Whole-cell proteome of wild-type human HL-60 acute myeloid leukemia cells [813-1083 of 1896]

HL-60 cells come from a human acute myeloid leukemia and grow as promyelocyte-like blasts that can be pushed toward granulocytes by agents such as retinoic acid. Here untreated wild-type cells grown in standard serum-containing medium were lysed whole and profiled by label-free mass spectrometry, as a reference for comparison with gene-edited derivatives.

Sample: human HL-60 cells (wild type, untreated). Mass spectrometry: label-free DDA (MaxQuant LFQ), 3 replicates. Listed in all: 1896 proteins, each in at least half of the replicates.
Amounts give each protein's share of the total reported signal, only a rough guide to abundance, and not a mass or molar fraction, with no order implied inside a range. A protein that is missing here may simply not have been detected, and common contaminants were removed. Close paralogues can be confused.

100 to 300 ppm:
- ACTL6A
- ACTR1A
- AFG3L2
- AP2B1
- ARHGEF1
- ATP5PB
- ATXN10
- BCCIP
- BID
- BZW1
- CD47
- CDK6
- COLGALT1
- COPS4
- COPZ1
- COX5B
- COX7A2
- CSK
- DCTN1
- DCXR
- DHX16
- DNAJB11
- DNAJC7
- DNM1L
- EDC4
- EHD1
- EIF1AX/EIF1AY
- EIF4E
- ELMO1
- ELOB
- ELOC
- ENOPH1
- FAM98B
- FXR1
- GALK1
- GATD3
- GNAS
- GNPDA1
- GORASP2
- GRHPR
- GTPBP4
- HARS1
- HEATR1
- HEXA
- HK2
- HNRNPA0
- HUWE1
- IARS2
- IGLL1
- LGALS1
- LIG1
- LSM2
- MANF
- MDN1
- MRI1
- MRPL13
- MT-CO2
- MTAP
- NAA10
- NDUFA4
- NIFK
- NMT1
- NOLC1
- NRDC
- NSF
- NUP205
- OSBP
- OXCT1
- P4HA1
- PDCD4
- PFAS
- PGP
- PITPNB
- PMPCB
- PNPT1
- POLD1
- POLE3
- POLE4
- PPIL2
- PPP3CA
- PPP5C
- PPT1
- PRPF6
- PRTN3
- PSMB2
- PSMB3
- PSMB6
- PSMC4
- PSMD4
- PXK
- QTRT1
- RAB14
- RAD23A
- RAD23B
- RALY
- RBBP7
- RNASEH2B
- RPL28
- RRM1
- SAE1
- SARS1
- SEC11A
- SEC63
- SF3B6
- SKP1
- SMARCA5
- SMARCC1
- SMC4
- SORD
- SRPRA
- SRSF9
- STAT5B
- STK26
- SUGT1
- TBCA
- TBL3
- TCERG1
- TIMM44
- TOR1AIP1
- TPT1
- TTC1
- TXNDC17
- TXNRD1
- UBA3
- UBAP2L
- UBE2V1
- UBTF
- UBXN1
- UMPS
- UQCRFS1/UQCRFS1P1
- USP7
- VBP1
- VPS26A
- VPS4B

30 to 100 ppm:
- ABCF2
- ABHD10
- ACADVL
- AGK
- AHNAK
- AKR7A2
- ARCN1
- ARHGAP1
- ARHGAP4
- ARL6IP5
- ATP5F1D
- ATP5ME
- ATP5MF
- ATP6V1A
- BDH1
- BZW2
- CAB39
- CAPZA2
- CHMP4A
- CISD2
- CLPP
- CORO7
- CPNE1
- CPSF1
- CTBP1
- CUL1
- CYCS
- DBNL
- DDX39B
- DDX47
- DHCR24
- DIS3
- DNPH1
- DOCK2
- DSTN
- ECPAS
- EDF1
- EIF2A
- EIF4A2
- EXOSC2
- EXOSC3
- FKBP3
- FLNB
- GFM1
- GGCT
- GRPEL1
- GSS
- GSTK1
- HADH
- HCLS1
- HDAC1
- HINT1
- HMGA1
- HMGB3
- HSD17B12
- HSPA1B/HSPA1A
- IDE
- IPO7
- ITPA
- JPT2
- KTN1
- LTA4H
- MOGS
- MTCH2
- MTHFD2
- MTPN
- MTREX
- MYBBP1A
- NAE1
- NDUFA13
- NDUFV1
- NELFE
- NPM3
- NUCB2
- OSGEP
- PAFAH1B3
- PDCD10
- PDIA5
- PDS5A
- PFDN4
- PGM1
- PIGT
- POLR1A
- POLR1C
- PPA2
- PPIH
- PPP1CB
- PSMB5
- PSMB8
- PSMD6
- PSMG1
- PTPRC
- RBM12
- RIF1
- RPL37A/RPL37AP8
- RPL7L1
- RPRD1B
- RRBP1
- RTRAF
- SCP2
- SEC13
- SEC23B
- SEC24C
- SEC31A
- SEPTIN9
- SH3BGRL
- SLC25A6/SLC25A4
- SMC2
- SMU1
- SOD2
- SPCS2
- SPN
- SRSF10
- STK10
- STOM
- SUPT5H
- TGFBR2
- THRAP3
- THUMPD1
- TMEM33
- TMX3
- TOMM20
- TXLNA
- UBR4
- UCHL5
- UNC45A
- VAMP7
- VIM
- VPS29
- WAS
- XPNPEP1
- XPO5
- XPO7
- XRN2
- YBX3
- ZC3HAV1
- ZMPSTE24